== Metabolites identified in red chard leaves (Beta vulgaris) ==

Red chard leaves were analysed by untargeted liquid chromatography–tandem mass spectrometry as part of a global food metabolomics survey. Compounds were named by matching fragment spectra to reference libraries. The red colour of chard comes from betalain pigments, which are built from tyrosine-derived DOPA.

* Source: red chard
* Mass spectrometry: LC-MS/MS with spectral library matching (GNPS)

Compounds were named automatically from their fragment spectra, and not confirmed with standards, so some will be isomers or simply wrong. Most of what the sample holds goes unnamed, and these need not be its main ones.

* 12-Hydroxyjasmonic acid
* Dopamine
* Kynurenic acid
* N-Feruloyl-3-methoxytyramine
* Tryptophan

Dopamine is known to accumulate in Beta vulgaris and is closely linked to betalain biosynthesis. 12-Hydroxyjasmonic acid is an inactivated form of the plant stress hormone jasmonic acid.